Akkermansia muciniphila Xaa-Pro aminopeptidase (Amuc_1106)

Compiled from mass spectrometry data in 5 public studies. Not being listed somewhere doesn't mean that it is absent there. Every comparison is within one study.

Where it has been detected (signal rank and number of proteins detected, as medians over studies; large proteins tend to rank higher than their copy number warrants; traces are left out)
- cultured cells — rank 290 of 710 (3 studies, 230 to 470)
- feces (Mus musculus with Bacteroides caecimuris with Akkermansia muciniphila) — rank 1600 of 3900 (1 study)

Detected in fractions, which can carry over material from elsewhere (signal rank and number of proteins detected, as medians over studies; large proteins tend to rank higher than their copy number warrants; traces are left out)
- cultured cells, EV-free supernatant — rank 140 of 1000 (1 study)

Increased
- feces of gnotobiotic mice colonized with Bacteroides caecimuris; added Akkermansia muciniphila vs Bacteroides caecimuris alone, in control mice: quantified only in wild type, +Akkermansia (n=6)
- feces of gnotobiotic mice colonized with Bacteroides caecimuris; added Akkermansia muciniphila vs Bacteroides caecimuris alone, in Hsp60-deleted mice: quantified only in Hsp60 deletion, +Akkermansia (n=6)

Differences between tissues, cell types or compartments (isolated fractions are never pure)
- secreted fractions of Akkermansia muciniphila culture medium; extracellular vesicles vs EV-free supernatant: 70x lower (n=3)